== Os03g0683700 Os03g0683700 protein in Oryza sativa ==

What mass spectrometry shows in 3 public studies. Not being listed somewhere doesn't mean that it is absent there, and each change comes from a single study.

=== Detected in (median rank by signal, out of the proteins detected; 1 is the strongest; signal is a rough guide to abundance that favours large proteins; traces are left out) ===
shoot (Oryza sativa with Rhizoctonia solani) [#2400 of 4300 (1 study)]
seed [#2900 of 6000 (1 study)]
leaf [#3400 of 7700 (2 studies, 3100 to 3700)]
shoot [#2600 of 4300 (1 study)]

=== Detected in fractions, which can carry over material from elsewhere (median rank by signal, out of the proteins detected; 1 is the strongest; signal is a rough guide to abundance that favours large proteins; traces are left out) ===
shoot, extracellular vesicles [#970 of 3900 (1 study)]